## LRP3 (Low-density lipoprotein receptor-related protein 3), Homo sapiens [O75074]

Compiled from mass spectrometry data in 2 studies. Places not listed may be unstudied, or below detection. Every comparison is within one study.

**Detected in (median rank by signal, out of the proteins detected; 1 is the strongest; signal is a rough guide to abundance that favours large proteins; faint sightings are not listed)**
urine: rank 1100 of 2000 (1 study)

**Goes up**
H9 human embryonic stem cells differentiating into induced neurons by NGN2 induction; day 6 vs day 0 of neuronal differentiation: 2× (n=2)
H9 human embryonic stem cells differentiating into induced neurons by NGN2 induction; day 8 vs day 0 of neuronal differentiation: 2× (n=2)
H9 human embryonic stem cells differentiating into induced neurons by NGN2 induction; day 10 vs day 0 of neuronal differentiation: 1.8× (n=2)
H9 human embryonic stem cells differentiating into induced neurons by NGN2 induction; day 12 vs day 0 of neuronal differentiation: 2.4× (n=2)